VIT_04s0023g00670 W2 domain-containing protein in Vitis vinifera

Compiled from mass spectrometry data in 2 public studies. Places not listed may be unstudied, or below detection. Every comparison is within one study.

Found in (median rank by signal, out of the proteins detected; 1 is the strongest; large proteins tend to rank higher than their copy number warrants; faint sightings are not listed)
• leaf (Vitis vinifera with Grapevine red blotch virus) | rank 1300 of 3000 (1 study)
• leaf petiole (Vitis vinifera with Grapevine red blotch virus) | rank 1600 of 4000 (1 study)
• leaf petiole | rank 1700 of 3900 (1 study)
• leaf | rank 1500 of 2900 (1 study)
• young leaf (Vitis vinifera with Grapevine red blotch virus) | rank 1600 of 2400 (1 study)
• young leaf | rank 1600 of 2400 (1 study)

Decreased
• berry mesocarp of Niagara Rosada grapevine; post-veraison vs pre-veraison: 2.7x (n=3)
• berry mesocarp of Niagara Rosada grapevine; post-veraison vs veraison: 2.8x (n=3)